Title: At5g63260 Zinc finger CCCH domain-containing protein 67, Arabidopsis thaliana

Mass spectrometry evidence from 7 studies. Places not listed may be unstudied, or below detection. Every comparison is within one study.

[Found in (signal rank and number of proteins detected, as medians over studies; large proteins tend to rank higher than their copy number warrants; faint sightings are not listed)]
seedling: #3100 of 5800 (3 studies, 2500 to 3900)
mature pollen: #2500 of 3700 (1 study)
seed: #4100 of 7800 (1 study)

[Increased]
lhy cca1 mutant vs wild type, both at 60 min twilight — rosettes of Arabidopsis thaliana Col-0 plants grown in 12 h light/12 h dark — quantified only in mutant 60 min (n=4)
nitrogen starvation vs control with nitrogen — Arabidopsis thaliana Col-0 plants — 1.9× (n=4)
nitrogen starvation vs control with nitrogen, in atg5 knockout — Arabidopsis thaliana plants — 1.9× (n=4)

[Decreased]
nitrogen starvation vs control with nitrogen, in atg8 nine-gene mutant — Arabidopsis thaliana plants — 1.9× (n=4)